# CROWDED NUCLEI 2 (CRWN2) TurboID proximity labeling in Arabidopsis thaliana seedlings

CRWN2 is one of the lamin-like coiled-coil proteins that make up the plant nuclear lamina. A CRWN2–TurboID fusion was expressed from the native CRWN2 promoter in a crwn2 crwn3 double mutant. Seedlings were treated with biotin to label nearby proteins, which were then pulled down with streptavidin. Wild-type seedlings treated with biotin provide the background.

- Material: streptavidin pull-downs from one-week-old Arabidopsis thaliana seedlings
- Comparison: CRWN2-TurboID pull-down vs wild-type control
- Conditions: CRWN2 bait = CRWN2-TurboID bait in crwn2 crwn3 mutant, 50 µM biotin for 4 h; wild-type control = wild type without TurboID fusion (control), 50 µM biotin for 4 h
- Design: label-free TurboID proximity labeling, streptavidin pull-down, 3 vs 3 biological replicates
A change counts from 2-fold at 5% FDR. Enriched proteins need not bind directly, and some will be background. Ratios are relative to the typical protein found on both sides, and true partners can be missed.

Of 303 proteins compared, 39 were enriched.

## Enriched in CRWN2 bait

| symbol | protein name | fold change |
| --- | --- | --- |
| At1g13930 | Nodulin-related protein 2 | 23x |
| At1g52740/H2AV/At2g38810 | Probable histone H2A variant 3 | 3.7x |
| JAL33 | Jacalin-related lectin 33 | 2.8x |
| PBP1/PBP2 | PYK10-binding protein 1 | 2.5x |
| PRS4 | Ribose-phosphate pyrophosphokinase 4 | 2.4x |
| JAL35 | Jacalin-related lectin 35 | 2.3x |
| RPS31 | Small ribosomal subunit protein bTHXc | 2.3x |
| CML12 | Calmodulin-like protein 12 | 2.3x |
| At3g51010 | unknown protein | 2.2x |
| AT3G18035.1 | winged-helix DNA-binding transcription factor family protein | 2.1x |
| HTR2/HTR4 | Histone H3.1 | 2.1x |

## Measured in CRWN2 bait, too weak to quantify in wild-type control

| gene or accession | description | replicates detected |
| --- | --- | --- |
| CRWN2 | Protein CROWDED NUCLEI 2 | 3/3 |
| CRWN1 | Protein CROWDED NUCLEI 1 | 3/3 |
| At5g47430 | E3 ubiquitin ligase PQT3-like | 3/3 |
| SWO1 | Protein SWOLLEN 1 | 3/3 |
| DOT2 | SART-1 family protein DOT2 | 3/3 |
| SMU2 | Suppressor of mec-8 and unc-52 protein homolog 2 | 3/3 |
| ARS1 | Protein ABA AND ROS SENSITIVE 1 | 3/3 |
| CRWN3 | Protein CROWDED NUCLEI 3 | 3/3 |
| At2g16860 | GCIP-interacting family protein | 3/3 |
| AT1G16810 | unknown protein | 3/3 |
| At3g07790 | DGCR14-related | 3/3 |
| HMGB4 | High mobility group B protein 4 | 3/3 |
| CSU2 | Protein COP1 SUPPRESSOR 2 | 3/3 |
| NUP50A | Nuclear pore complex protein NUP50A | 3/3 |
| SKIP | SNW/SKI-interacting protein | 3/3 |
| AT4G08580 | microfibrillar-associated protein-related | 3/3 |
| PRP19B | Pre-mRNA-processing factor 19 homolog 2 | 3/3 |
| At5g13470 | unknown protein | 3/3 |
| BZIP16 | bZIP transcription factor 16 | 3/3 |
| AT2G02570 | nucleic acid binding | 3/3 |
| CRWN4/BCAT5 | Protein CROWDED NUCLEI 4 | 3/3 |
| At5g64160 | unknown protein | 3/3 |
| At3g26560 | Probable pre-mRNA-splicing factor ATP-dependent RNA helicase DEAH5 | 3/3 |
| TIC | Protein TIME FOR COFFEE | 3/3 |
| KIN2 | Stress-induced protein KIN2 | 3/3 |
| AT3G05760 | C2H2 and C2HC zinc fingers superfamily protein | 3/3 |
| CYP18-2 | Peptidyl-prolyl cis-trans isomerase CYP18-2 | 3/3 |
| XCT | Protein XAP5 CIRCADIAN TIMEKEEPER | 3/3 |

The bait pulls down its paralogs CRWN1, CRWN3 and CRWN4, consistent with the lamina being built from CRWN assemblies. Many of the proteins detected only with the bait are pre-mRNA splicing factors or chromatin proteins, such as SMU2, DOT2 and HMGB4. The host line lacks CRWN2 and CRWN3, so its nuclei differ from wild type beyond the presence of the fusion.